Title: Probable isocitrate dehydrogenase [NAD] subunit alpha, mitochondrial (idha-1) in Caenorhabditis elegans

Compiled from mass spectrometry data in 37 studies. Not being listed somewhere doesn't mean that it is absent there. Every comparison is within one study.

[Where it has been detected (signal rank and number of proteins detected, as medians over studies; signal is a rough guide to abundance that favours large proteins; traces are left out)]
* dauer larva  #43 of 3100 (1 study)
* larva  #67 of 3300 (1 study)
* whole animal  #160 of 4300 (5 studies, 90 to 250)
* whole body  #190 of 4700 (11 studies, middle half 140 to 230)
* whole organism  #200 of 4100 (6 studies, 100 to 340)
* L4 larva  #200 of 3800 (2 studies, 200 to 210)
* young adult  #250 of 3000 (4 studies, 150 to 360)
* gravid adult  #290 of 3400 (1 study)
* whole body (Caenorhabditis elegans with Salmonella enterica)  #100 of 320 (1 study)
* whole worm  #240 of 1400 (1 study)
* intestine  #360 of 2100 (1 study)
* gonad  #390 of 2500 (1 study)
* adult worm  #360 of 2100 (1 study)
* embryo  #410 of 1900 (1 study)
* germline  #310 of 720 (1 study)

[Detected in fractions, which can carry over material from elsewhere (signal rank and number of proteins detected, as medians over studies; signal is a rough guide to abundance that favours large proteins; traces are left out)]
* whole-animal lysate, insoluble fraction  #68 of 2700 (1 study)
* whole-animal lysate, soluble fraction  #140 of 4000 (1 study)
* whole animal, insoluble fraction  #210 of 3900 (1 study)
* whole animal, polysomes  #230 of 2900 (1 study)
* L4 larva, mitochondria  #410 of 5900 (1 study)

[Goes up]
* rpn-6 RNAi vs empty vector RNAi — whole day 5 adult Caenorhabditis elegans worms — 1.7-fold (n=3)

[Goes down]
* adult day 10 vs adult day 1 — single whole adult Caenorhabditis elegans worms — 1.6-fold (n=10)
* day 6 vs day 0, wild type — insoluble protein aggregates from Caenorhabditis elegans — 2.3-fold (n=3)
* added Sip1 vs no added chaperone — soluble fraction of lysate from non-synchronized hsp-17 deletion Caenorhabditis elegans heated at 37 °C — 1.7-fold (n=4)
* day 5 vs day 1 of adulthood, wild type — whole adult C. elegans worms — 1.9-fold (n=4)
* day 15 vs day 1 of adulthood, wild type — whole adult C. elegans worms — 2.1-fold (n=4)
* tif-1A RNAi vs control RNAi at adult day 12 — whole adult Caenorhabditis elegans worms fed E. coli HT115 — 1.6-fold (n=5)
* adult day 12 vs adult day 2, both control RNAi — whole adult Caenorhabditis elegans worms fed E. coli HT115 — 1.6-fold (n=5)

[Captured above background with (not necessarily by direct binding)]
* GCN-1 pull-down vs N2 control — GFP-Trap pull-downs from Caenorhabditis elegans — 2.3-fold (n=3)
* TurboID::NPP-14 pull-down vs TurboID::PIE-1 3'UTR control — TurboID proximity-labelling pull-downs from adult Caenorhabditis elegans — 2.9-fold (n=3)

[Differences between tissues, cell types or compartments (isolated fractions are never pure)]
* gonad vs intestine, tissue pooled from five worms — Caenorhabditis elegans — 1.5-fold lower (n=4)
* gonad vs intestine — Caenorhabditis elegans — 1.8-fold lower (n=3)